## Hvcn1 – Voltage-gated hydrogen channel 1, Rattus norvegicus

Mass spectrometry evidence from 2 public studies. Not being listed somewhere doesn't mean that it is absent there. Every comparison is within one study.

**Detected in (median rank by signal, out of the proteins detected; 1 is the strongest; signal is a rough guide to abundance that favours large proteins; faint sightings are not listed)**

• NR8383 cells — #830 of 6000 (1 study)
• biotube graft — #690 of 1600 (1 study)

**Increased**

• iE-DAP (24 h) vs untreated, in rat alveolar macrophage NR8383 cells: 1.5-fold (n=4)